Title: GPATCH1 (G patch domain-containing protein 1) in Homo sapiens [Q9BRR8]

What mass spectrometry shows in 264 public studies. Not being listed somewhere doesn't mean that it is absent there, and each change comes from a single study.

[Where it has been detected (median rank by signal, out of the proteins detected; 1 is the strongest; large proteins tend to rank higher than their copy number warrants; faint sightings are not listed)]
* JJN-3 cells | #1300 of 8400 (1 study)
* embryoid bodies | #1900 of 7200 (1 study)
* A549-ACE2 cells (Homo sapiens with Severe acute respiratory syndrome coronavirus 2) | #1800 of 6300 (1 study)
* A549-ACE2 cells | #1800 of 6300 (1 study)
* NCI-H929 cells | #2100 of 8500 (1 study)
* urothelial cells (Homo sapiens with BK polyomavirus) | #2100 of 7500 (1 study)
* urothelial cells | #2200 of 7500 (1 study)
* 2-cell embryo | #2000 of 6100 (1 study)
* LM2 cells | #2300 of 7400 (1 study)
* D283 Med cells | #2700 of 9600 (1 study)
* RC-K8 cells | #2400 of 7800 (1 study)
* head and neck squamous cell carcinoma tumor | #2700 of 9200 (1 study)
* HFFF-TERT fibroblasts (Homo sapiens with human cytomegalovirus) | #2500 of 7300 (1 study)
* blastocyst | #2400 of 5800 (1 study)
* renal proximal tubular epithelial cells | #2900 of 7500 (1 study)
* A549 cells (Homo sapiens with Influenza A virus) | #3100 of 8600 (3 studies, 2500 to 3800)
* renal proximal tubular epithelial cells (Homo sapiens with BK polyomavirus) | #2900 of 7500 (1 study)
* fibroblasts | #2900 of 7300 (1 study)
* fibroblasts (Homo sapiens with Murine respirovirus) | #2900 of 7300 (1 study)
* Kasumi-1 cells | #1900 of 3000 (1 study)
* OCI-Ly1 cells | #3200 of 7900 (1 study)
* MM.1S cells | #3000 of 7000 (3 studies, 1100 to 4000)
* SK-MEL-28 cells | #3900 of 11000 (1 study)
* SW620 cells | #3300 of 7900 (1 study)
* 1321N1 cells | #3900 of 11000 (1 study)
* Flp-In 293 cells | #3300 of 7700 (1 study)
* cancer cell lines | #3200 of 6900 (2 studies, 2000 to 4300)
* EBC-1 cells | #3300 of 7100 (1 study)
* Hs 578T cells | #2900 of 5500 (1 study)
* MDA-MB-468 cells | #3700 of 8800 (2 studies, 3000 to 4400)
* glioblastoma cells | #3300 of 7200 (1 study)
* MOLT-4 cells | #3000 of 5600 (2 studies, 2900 to 3000)
* Huh7 cells (Homo sapiens with MERS coronavirus) | #3300 of 6900 (1 study)
* LNCaP AI cells | #3300 of 6700 (1 study)
* foreskin fibroblasts | #3400 of 7200 (1 study)
* MEL202 R625G-DEG cells | #3600 of 7900 (1 study)
* NCI-H1568 cells | #3400 of 7200 (1 study)
* Flp-In T-REx 293 cells | #3700 of 8300 (1 study)
* cervical squamous cell carcinoma cells | #3300 of 6300 (1 study)
* liver | #3300 of 6300 (2 studies, 1500 to 5100)
* COR-L24 cells | #3800 of 8500 (1 study)
* MCF-7 cells | #3700 of 7600 (10 studies, middle half 2900 to 4600)
* A-498 cells | #3600 of 7400 (1 study)
* NALM-6 cells | #3800 of 8100 (1 study)
* THP-1 cells | #3400 of 6100 (6 studies, 350 to 4000)
* U1 cells (Homo sapiens with Human immunodeficiency virus 1) | #3500 of 6400 (1 study)
* A375 cells | #3900 of 8000 (5 studies, 3700 to 4800)
* SU.86.86 cells | #3900 of 7900 (1 study)
* SUM159PT cells | #3600 of 6800 (2 studies, 3400 to 3800)
* SaOS-2 cells | #3200 of 5400 (2 studies, 2100 to 4300)
* BT-20 cells | #4000 of 8100 (1 study)
* LP-1 cells | #4000 of 8100 (1 study)
* Calu-3 cells | #3800 of 7400 (2 studies, 3300 to 4400)
* Caco-2 cells (Homo sapiens with Severe acute respiratory syndrome coronavirus 2) | #3500 of 6100 (2 studies, 2400 to 4500)
* PANC-1 cells | #3800 of 7200 (4 studies, 2700 to 4300)
* OVCAR-8 cells | #3600 of 6600 (1 study)
* KYSE-270 cells | #4100 of 8300 (1 study)
* SCaBER cells | #3300 of 5400 (1 study)
* T-REx-293 cells | #4300 of 8900 (1 study)
* MD55A3 cells | #4000 of 7700 (1 study)
* A549-hACE2 cells | #3700 of 6700 (1 study)
* SEM cells | #4100 of 8100 (1 study)
* lymphoma cell lines | #4300 of 9100 (1 study)
* SW480 cells | #4200 of 8200 (4 studies, 2800 to 5500)
* A549-hACE2 cells (Homo sapiens with Severe acute respiratory syndrome coronavirus 2) | #3800 of 6700 (1 study)
* A549 cells | #4000 of 7400 (13 studies, middle half 3800 to 4400)
* MDA-MB-231 cells | #4000 of 7300 (8 studies, middle half 3600 to 4800)
* THP-1 macrophages (Homo sapiens with Vaccinia virus) | #3900 of 7200 (1 study)
* Huh7 cells (Homo sapiens with SARS coronavirus) | #3700 of 6500 (1 study)
* MAST109 cells | #4300 of 8700 (1 study)
* skin tumor | #3800 of 6500 (1 study)
* RKO cells | #3900 of 7000 (1 study)
* 22Rv1 cells | #4000 of 7300 (1 study)
* OV231 cells | #4000 of 7200 (1 study)
* HEK293 cells | #4000 of 7200 (18 studies, middle half 3500 to 4500)
* THP-1 macrophages | #4000 of 7100 (1 study)
* germinal vesicle oocytes | #3700 of 6000 (1 study)
* Mast97 cells | #4400 of 8700 (1 study)
* A549 cells (Homo sapiens with Influenza B virus) | #3400 of 5300 (1 study)
* mesenchymal stem cells | #3800 of 6300 (1 study)
* KBM-7 cells | #4200 of 7500 (1 study)
* U937 cells | #4000 of 6800 (2 studies, 3600 to 4400)
* HEK293T cells | #4200 of 7400 (13 studies, middle half 3400 to 4400)
* Caco-2 cells | #4000 of 6800 (3 studies, 800 to 4500)
* fibroblasts (Homo sapiens with Human betaherpesvirus 5) | #4000 of 6900 (1 study)
* OPM-2 cells | #4400 of 8100 (1 study)
* AML cells | #4000 of 6600 (1 study)
* embryonic stem cells | #4600 of 9000 (3 studies, 3400 to 4800)
* A549 cells (Homo sapiens with Severe acute respiratory syndrome coronavirus 2) | #3800 of 6000 (2 studies, 3200 to 4400)
* N/TERT-1 keratinocytes | #4100 of 6900 (1 study)
* MIA PaCa-2 cells | #4100 of 6900 (4 studies, 3600 to 4800)
* SH-SY5Y cells | #4800 of 9400 (5 studies, 4100 to 6300)
* HFFF-TERT fibroblasts (Homo sapiens with Human betaherpesvirus 5) | #4300 of 7800 (1 study)
* lung adenocarcinoma cells | #4200 of 7100 (2 studies, 2600 to 5800)
* colorectal cancer organoids | #3900 of 6200 (1 study)
* IMR-90 cells | #4300 of 7500 (1 study)
* LS180 cells | #5200 of 11000 (1 study)
* iPSC-derived neuronal cells | #4400 of 7600 (1 study)
* gastric cancer cell lines | #4400 of 7500 (1 study)
* Ramos cells | #4200 of 6700 (2 studies, 4100 to 4200)
* HCT116 cells | #4400 of 7400 (7 studies, 3400 to 4900)
* iPSC-derived neural cells | #4700 of 8300 (1 study)
* KM12 cells | #4200 of 6700 (1 study)
* PC-3 cells | #4900 of 9000 (1 study)
* T47D cells | #3900 of 5800 (2 studies, 3100 to 4800)
* Calu-3 cells (Homo sapiens with Severe acute respiratory syndrome coronavirus 2) | #4400 of 7400 (3 studies, 3400 to 4600)
* CD4+ T cells | #4500 of 7700 (1 study)
* induced pluripotent stem cells | #4600 of 7900 (6 studies, 2400 to 6200)
* T-ALL cells | #4500 of 7500 (1 study)
* BLM cells | #4600 of 7700 (1 study)
* TT cells | #4700 of 8100 (1 study)
* CD8+ CAR-T cells | #4200 of 6400 (1 study)
* neurons | #3900 of 5800 (1 study)
* HaCaT cells (Homo sapiens with Human alphaherpesvirus 1) | #4200 of 6600 (1 study)
* KM12L4a cells | #3900 of 5600 (1 study)
* K562 cells | #4500 of 7300 (9 studies, middle half 3200 to 4700)
* KCNR cells | #4900 of 8700 (1 study)
* SK-MEL-147 cells | #4700 of 8000 (1 study)
* CD34+ hematopoietic stem/progenitor cells | #4400 of 7000 (1 study)
* iPSC-derived neurons | #4600 of 7500 (2 studies, 4500 to 4700)
* Jurkat cells | #4600 of 7500 (7 studies, 2500 to 5600)
* HAP1 cells | #4700 of 7600 (5 studies, 3500 to 5800)
* HepG2 cells | #4700 of 7800 (10 studies, middle half 3500 to 5000)
* PSN1 cells | #5100 of 8900 (1 study)
* Huh7 cells | #4800 of 8200 (5 studies, 3500 to 5700)
* iPSC-derived cardiomyocytes | #5100 of 8800 (2 studies, 4100 to 6100)
* U2OS cells | #4800 of 8000 (5 studies, 3400 to 6300)
* proximal tubular epithelial cells | #4300 of 6400 (1 study)
* DAOY cells | #4600 of 7000 (1 study)
* HT-29 cells | #5200 of 9100 (3 studies, 1600 to 6200)
* AsPC-1 cells | #4500 of 6700 (1 study)
* 293T cells | #4800 of 7600 (1 study)
* Merkel cell carcinoma xenograft tumor (Homo sapiens with Mus musculus) | #5700 of 11000 (1 study)
* LPS141 cells | #5000 of 8200 (1 study)
* TIG-3 cells | #4500 of 6700 (1 study)
* HEK293 Flp-In cells | #5100 of 8400 (1 study)
* retinal pigment epithelium | #4700 of 7100 (1 study)
* BT-549 cells | #4700 of 7000 (3 studies, 3200 to 5000)
* K029A cells | #4600 of 6600 (1 study)
* TEX cells | #4700 of 6800 (1 study)
* OVCAR-3 cells | #5400 of 8700 (2 studies, 4300 to 6400)
* 293T cells (Homo sapiens with Severe acute respiratory syndrome coronavirus 2) | #5000 of 7600 (1 study)
* MEG-01 cells | #5000 of 7400 (1 study)
* HaCaT cells | #5000 of 7500 (2 studies, 4300 to 5700)
* iPSC-derived astrocytes (Homo sapiens with JC polyomavirus) | #5000 of 7600 (1 study)
* LS1034 cells | #5200 of 7900 (1 study)
* NCI-H2030 cells | #5300 of 7900 (1 study)
* mobilized peripheral blood CD34+ cells | #5400 of 8300 (1 study)
* prostate cancer cells | #6000 of 9600 (1 study)
* SW1463 cells | #5700 of 8600 (1 study)
* NCI-H660 cells | #6000 of 9500 (1 study)
* LNCaP cells | #5900 of 8800 (1 study)
* iPSC-derived dopaminergic neurons | #5900 of 8800 (1 study)
* endothelial colony forming cells | #5800 of 8300 (1 study)
* HT-1080 cells | #5900 of 8500 (2 studies, 5700 to 6100)
* trophectoderm-like cells | #6000 of 8600 (1 study)
* lung | #6400 of 9800 (2 studies, 5900 to 7000)
* kidney tubular epithelial cells | #6300 of 9200 (1 study)

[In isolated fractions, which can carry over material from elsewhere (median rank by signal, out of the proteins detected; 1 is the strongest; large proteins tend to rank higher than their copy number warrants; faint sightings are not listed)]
* K562 cells, lysosomes | #850 of 3700 (1 study)

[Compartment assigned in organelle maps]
* nucleus | U2OS cells, NCI-H1568 cells, NCI-H1975 cells, NCI-H2009 cells, NCI-H727 cells, Flp-In 293 cells, HEK293 cells
* nucleosol | HCC827 cells, MCF7 cells, NCI-H322 cells

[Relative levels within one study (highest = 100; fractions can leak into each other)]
* HCC1599 cells 100, HCC1937 cells 71, MDA-MB-453 cells 68, MDA-MB-468 cells 49, down to BT-549 cells 37
* embryoid bodies 100, induced pluripotent stem cells 77, foreskin fibroblasts 52
* HT-29 cells 100, induced pluripotent stem cells 62, RKO cells 31
* SNU-182 cells 100, HuH-1 cells 68, HLF cells 59, HepG2 cells 51, down to SNU-387 cells 18
* PANC-1 cells 100, MIA PaCa-2 cells 48, AsPC-1 cells 32, HPAC cells 22, down to Panc 10.05 cells 16
* SNU-182 cells 100, HuH-1 cells 69, HLF cells 59, HepG2 cells 51, down to PH5CH-LTm cells 17
* fractions of neural stem cells: nucleus 100, whole 31, cytosol 23
* fractions of HEK293T cells: microsomes 100, SEC61b-positive ER membrane vesicles 62, whole 40

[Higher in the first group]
* human A549 lung adenocarcinoma cells expressing ACE2 and H2B-mRFP, infected with SARS-CoV-2; MDM2 knockout vs non-targeting control, both infected with SARS-CoV-2: quantified only in MDM2 knockout (n=4)
* laser-microdissected epithelial cells from human fallopian tube lesions and high-grade serous carcinoma; invasive carcinoma vs FOXJ1-negative epithelium: 1.9x (n=6)
* human HEK293T cells; chronic heat stress 39 °C for 1 day vs 37 °C, wild type: 1.5x (n=3)
* human HEK293T cells; chronic heat stress 39 °C for 1 day vs 37 °C, Hsp90α knockout: 1.6x (n=3)
* human induced pluripotent stem cells 201B7 vs human dermal fibroblasts HDF1388 in culture; iPSC 201B7 vs parental dermal fibroblasts: 2.9x (n=3)
* human K029A melanoma cells; chronic BRAF-inhibitor resistant vs parental, both DMSO-treated: 1.3x (n=3)
* human PaTu-8902 pancreatic cancer cells; 500 nM brequinar (7 days) vs DMSO: 1.3x (n=3)
* human PaTu-8902 pancreatic cancer cells; 5 uM brequinar (7 days) vs DMSO: 1.6x (n=3)
* human SH-SY5Y neuroblastoma cells; differentiated vs undifferentiated, wild type: 9.7x (n=3)
* human SUM159 breast cancer cells; MZ1-resistant vs parental: 2.6x (n=4)

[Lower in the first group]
* human stem cell-derived lung alveolar type II epithelial cells; nsp15 H235A EndoU mutant vs wild-type SARS-CoV-2 (72 h): 1.7x (n=3)
* 10-week cortical organoids differentiated from human induced pluripotent stem cells vs human induced pluripotent stem cells (UCLiOO017-A-1 line); cortical organoids (IDMA medium) vs undifferentiated iPSCs: quantified only in iPSC (n=3)
* human HEK293T cells; HBO1 overexpression vs empty vector: quantified only in vector control (n=3)
* NP-40-insoluble fraction of human IMR90 lung fibroblasts; replicative senescent vs proliferative: 1.5x (n=4)
* NP-40-insoluble fraction of human IMR90 lung fibroblasts; replicative senescent vs proliferative, both ATP-supplemented: 1.5x (n=4)
* proliferative early-passage human IMR90 lung fibroblasts; Inflachromene (5 days) vs untreated: 1.6x (n=3)
* H9 human embryonic stem cells differentiating into induced neurons by NGN2 induction; day 1 vs day 0 of neuronal differentiation: 1.5x (n=2)
* H9 human embryonic stem cells differentiating into induced neurons by NGN2 induction; day 2 vs day 0 of neuronal differentiation: 1.7x (n=2)
* H9 human embryonic stem cells differentiating into induced neurons by NGN2 induction; day 4 vs day 0 of neuronal differentiation: 1.4x (n=2)
* H9 human embryonic stem cells differentiating into induced neurons by NGN2 induction; day 6 vs day 0 of neuronal differentiation: 1.3x (n=2); this study has 2 more such comparisons
* human NGN3-inducible iPSC-derived neurons (NGN3m line) differentiated in culture; day 5 vs day 3 of doxycycline-induced NGN3 differentiation: quantified only in Day 3 (n=3)
* human iPSC-derived (KOLF2.1J) neurons differentiated for 21 days; HSV-1 (MOI 1, 5 days) vs mock infection: 1.6x (n=3)
* human Ff-I01 iPSCs differentiated into hepatocyte-like cells in 2D culture; day 21 of differentiation vs day 0 iPSCs: 1.5x (n=3)
* lysosomes isolated by Lyso-IP from human K562 CRISPRi cells (total lysosomal extract); ATP6V1E1 knockdown vs non-targeting control: 2.8x (n=3)
* immortalized human KM155C25 skeletal muscle satellite cells; differentiation day 4 (96 h) vs proliferating myoblasts (day -1): 1.4x (n=3)
* human LNCaP cells grown in charcoal-stripped serum medium; 10 nM R1881 vs ethanol vehicle: 1.5x (n=3)
* human MDA-MB-231 breast cancer cells; palbociclib (7 days) vs DMSO, in serum-containing medium: 1.7x (n=2)
* human MDA-MB-231 breast cancer cells; palbociclib (7 days) vs DMSO, serum-free medium for the last 24 h: 1.6x (n=3)
* human MOLM-14 acute myeloid leukemia cells; 100 nM crenolanib vs DMSO control: 1.4x (n=3)
* human MOLM-14 acute myeloid leukemia cells; crenolanib plus HPI-1 combination vs DMSO control: 1.5x (n=3)
* human PC3 prostate cancer cells vs human RWPE-1 benign prostate epithelial cells; PC3 prostate cancer cells vs benign RWPE-1 cells, both in MEM: 1.5x (n=3)
* human ReNcell neural stem cells differentiated into neurons; day 3 vs day 0 of neuronal induction, 2D culture: 1.4x (n=2)
* human ReNcell neural stem cells differentiated into neurons; day 8 vs day 0 of neuronal induction, 2D culture: 1.7x (n=2)
* human ReNcell neural stem cells differentiated into neurons; day 18 vs day 0 of neuronal induction, 2D culture: 1.9x (n=2)
* human ReNcell neural stem cells differentiated into neurons; day 18 vs day 0 of neuronal induction, 3D culture: 2.6x (n=2)
* human SKOV3-IP1 ovarian cancer cells; 500 nM decitabine vs untreated: quantified only in control (n=3)
* human SW620 colorectal adenocarcinoma cells vs human SW480 colorectal adenocarcinoma cells; SW620 vs SW480 cells: 1.4x (n=3)
* human THP-1 monocytic cells; 40 nM bis-HTE-dd-cGAMP for 18 h vs untreated: 1.6x (n=4)
* chromatin fraction of human U2OS cells; H2O2 (60 min) vs untreated: 1.5x (n=4)

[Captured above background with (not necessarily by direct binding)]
* streptavidin pull-downs of biotinylated proteins from human AD-293 cells transiently expressing BirA* fusions, grown with biotin; BirA*-TLK2 pull-down vs BirA* alone: 7.3x (n=9)
* streptavidin pull-downs of biotinylated proteins from human HAP1 cells; TurboID-PARP7 pull-down vs parental cells without TurboID: quantified only in TurboID-PARP7 (n=3)
* streptavidin pull-downs of biotinylated proteins from human HEK293 Flp-In T-REx cells carrying BirA*-FLAG-HDLBP; BirA*-FLAG-HDLBP induced (doxycycline) vs uninduced, both with biotin: quantified only in HDLBP BioID (n=2)
* streptavidin pull-downs of biotinylated proteins from human HEK293 Flp-In T-REx cells expressing Myc-UltraID constructs; full-length RNPS1-UltraID vs NLS-UltraID control: 23x (n=4)
* human 293T cells; organic solvent extraction followed by Ti4+-IMAC capture vs total cell lysate: quantified only in Ti4+-IMAC capture (n=3)
* streptavidin pull-downs from human 293T cells expressing TurboID; TurboID-FOXL1 pull-down vs TurboID alone: 6.8x (n=3)
* BioID streptavidin pull-downs from human HEK293T cells; TRMT112-BirA* pull-down vs BirA* alone: 2.6x (n=5)
* streptavidin-bead pull-downs from human HEK293T cell lysate; nucleosome pull-down vs empty beads: 16x (n=3)
* streptavidin-bead pull-downs from human HEK293T cell lysate; chromatosome (unmodified H1.2) pull-down vs empty beads: 9x (n=3)
* anti-GFP pull-downs from human HEK293T cells; SRRM2-mVenus pull-down vs mVenus alone: 5.8x (n=3)
* anti-GFP pull-downs from human HEK293T cells; SRRM2 S1444P-mVenus pull-down vs mVenus alone: 5.7x (n=3)
* streptavidin pull-downs of biotinylated proteins from human Jurkat T cells; Kv1.3-TurboID fusion pull-down vs non-TurboID control pull-down: quantified only in Kv1.3-TurboID (n=3)
* anti-GFP pull-downs from human MDA-MB-231 cells expressing SRSF7-GFP vs anti-GFP pull-downs from human MDA-MB-231 cells expressing GFP; SRSF7-GFP pull-down vs GFP alone, both with DMSO-free untreated cells: quantified only in SRSF7-GFP DMSO (n=4)
* streptavidin pull-downs of biotinylated proteins from human MRC-5/hTERT lung fibroblasts expressing TurboID fusions; IFNAR2-TurboID vs Lyn11-GFP-TurboID, both with IFN-α2 for 20 min: quantified only in IFNAR2 20 min (n=3)
* streptavidin pull-downs of biotinylated proteins from human MRC-5/hTERT lung fibroblasts expressing TurboID fusions; IFNAR2-TurboID vs Lyn11-GFP-TurboID, both with IFN-α2 for 60 min: quantified only in IFNAR2 60 min (n=3)
* streptavidin pull-downs of biotinylated proteins from human MRC-5/hTERT lung fibroblasts expressing TurboID fusions; IRF9-TurboID vs TurboID-GFP, both with IFN-α2 for 20 min: 2.7x (n=3)
* streptavidin pull-downs of biotinylated proteins from human MRC-5/hTERT lung fibroblasts expressing TurboID fusions; TYK2-TurboID vs TurboID-GFP-NES, both with IFN-α2 for 20 min: 8.2x (n=3)
* streptavidin pull-downs from human RPMI8226 cells expressing TurboID-CSN5; TurboID-CSN5 with biotin vs without biotin: 4.6x (n=3)
* streptavidin pull-downs from human U2OS cells expressing myc-BirA* constructs; myc-BirA*-TLE1 proximity labelling vs myc-BirA* alone: quantified only in TLE1 bait (n=2)

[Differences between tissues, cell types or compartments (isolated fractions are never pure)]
* Homo sapiens CD4+ T cells; nucleus vs cytosol, resting cells: 3.4x higher (n=3)
* Homo sapiens; fibroblasts vs iPSCs: 1.5x lower (n=3)
* human HEK293T cells expressing cleavable epitope-tagged REEP5; microsomes vs cell lysate: 1.7x higher (n=3)
* human HEK293T cells expressing cleavable epitope-tagged SEC61b; microsomes vs cell lysate: 2.5x higher (n=3)
* Homo sapiens; HepG2 cells vs PH5CH hepatocytes: 1.8x higher (n=3)
* Homo sapiens; HLE cells vs PH5CH hepatocytes: 1.8x higher (n=3)
* Homo sapiens; HT-29 cells vs iPSCs: 1.6x higher (n=3)
* human neural stem cells; nucleus vs whole cell input: 3x higher (n=4)
* human neural stem cells; nucleus vs cytosol: 3.9x higher (n=4)
* Homo sapiens; RKO cells vs iPSCs: 2x lower (n=3)

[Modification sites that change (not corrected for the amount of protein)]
* S357 phosphorylation (Q9BRR8): human PANC-1 pancreatic carcinoma cells; vvDD-IL2 vaccinia virus infection vs mock: 1.5x lower (n=4)
* S6 and/or S8 phosphorylation (Q9BRR8): human OVCAR5 ovarian cancer cells; cisplatin for 24 h vs untreated, V5-CT45 cells: 6.1x higher (n=4)
* S6 and/or S8 phosphorylation (Q9BRR8): human retinal pigment epithelial cells; USP7 inhibitor (2 h) vs untreated: 1.4x lower (n=3)
* S6 and/or S8 phosphorylation (Q9BRR8): human retinal pigment epithelial cells; okadaic acid vs untreated: 1.5x lower (n=3)
* S715 phosphorylation (Q9BRR8): human HaCaT cells; 10% serum (10 min) vs untreated: 37x lower (n=4)
* S715 phosphorylation (Q9BRR8): human PANC-1 pancreatic carcinoma cells; vvDD-IL2 vaccinia virus infection vs mock: 1.5x lower (n=4)
* T223 phosphorylation (Q9BRR8): human PANC-1 pancreatic carcinoma cells; vvDD-IL2 vaccinia virus infection vs mock: 1.4x higher (n=4)